== Pseudomonas aeruginosa aspS, Aspartate--tRNA(Asp/Asn) ligase ==

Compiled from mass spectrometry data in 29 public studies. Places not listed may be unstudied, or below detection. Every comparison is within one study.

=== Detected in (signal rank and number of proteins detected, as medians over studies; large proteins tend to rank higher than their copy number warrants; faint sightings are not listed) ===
* cultured cells (Pseudomonas aeruginosa with Pseudomonas phage WCHPA-P1)  no. 36 of 3400 (1 study)
* cultured cells (Pseudomonas aeruginosa with Pseudomonas phage phiKZ)  no. 87 of 3000 (2 studies, 82 to 92)
* cultured cells  no. 170 of 2500 (22 studies, middle half 100 to 200)
* intracellular in epithelial cells (Pseudomonas aeruginosa with Homo sapiens)  no. 270 of 4200 (1 study)
* pellicle biofilm  no. 1000 of 1800 (1 study)

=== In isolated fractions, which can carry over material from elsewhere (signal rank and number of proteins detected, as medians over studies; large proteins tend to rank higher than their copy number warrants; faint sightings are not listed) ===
* cultured cells, cell surface  no. 36 of 930 (1 study)
* cultured cells, soluble fraction  no. 160 of 2200 (1 study)
* cultured cells, membranes  no. 270 of 3600 (1 study)
* cultured cells, polyphosphate granule-enriched pellet  no. 130 of 720 (1 study)
* cultured cells, extracellular vesicles  no. 400 of 1800 (1 study)

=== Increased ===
* nutrient-replete growth vs 48 h nitrogen starvation, in Pseudomonas aeruginosa UCBPP-PA14 cells in MOPS minimal medium: 1.6-fold (n=4)

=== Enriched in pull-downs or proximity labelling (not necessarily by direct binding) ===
* heme probe IW39 vs DMSO, cells grown in minimal medium, in probe-labelled, biotin-enriched proteins from Pseudomonas aeruginosa PAO1 cells: 2.2-fold (n=4)
* heme probe IW02 vs DMSO, in probe-labelled, biotin-enriched proteins from Pseudomonas aeruginosa PAO1 cells: 2.2-fold (n=4)